## Lipoic acid

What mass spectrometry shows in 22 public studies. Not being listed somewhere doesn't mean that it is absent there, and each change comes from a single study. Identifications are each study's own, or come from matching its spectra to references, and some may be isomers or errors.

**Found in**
* K562 cells (Homo sapiens)	3 studies
* liver (Mus musculus)	3 studies
* cerebrospinal fluid (Mus musculus)	3 studies
* blood plasma (Homo sapiens)	1 study
* colorectal cancer cells (Homo sapiens)	1 study
* feces (Homo sapiens)	1 study
* MIA PaCa-2 cells (Homo sapiens)	1 study
* CAR-T cells (Homo sapiens)	1 study
* left ventricle (Homo sapiens)	1 study
* right atrium (Homo sapiens)	1 study
* right ventricle (Homo sapiens)	1 study
* kidney cortex (Mus musculus)	1 study
* kidney (Mus musculus)	1 study
* hematopoietic stem and progenitor cells (Mus musculus)	1 study
* choroid plexus (Mus musculus)	1 study
* MEL cells (Mus musculus)	1 study
* extensor digitorum longus muscle (Mus musculus)	1 study
* soleus muscle (Mus musculus)	1 study
* blood serum (Mus musculus)	1 study
* cerebral cortex (Rattus norvegicus)	1 study
* bone mesenchymal stem cells (Rattus norvegicus)	1 study

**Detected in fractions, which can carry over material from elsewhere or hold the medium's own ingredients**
* cultured cells, culture medium (Eggerthella lenta)	1 study

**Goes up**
* post-stroke depression model vs sham operation, in brain cortex of rats: 3× (n=6)

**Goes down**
* acid-etched titanium vs plain titanium, in primary bone mesenchymal stem cells of young male rats cultured on titanium substrates: 1.7× (n=3)
* BPTES@MNT-coated titanium vs plain titanium, in primary bone mesenchymal stem cells of young male rats cultured on titanium substrates: 1.5× (n=3)
* BPTES@MNT/PGA-coated titanium vs plain titanium, in primary bone mesenchymal stem cells of young male rats cultured on titanium substrates: 3× (n=3)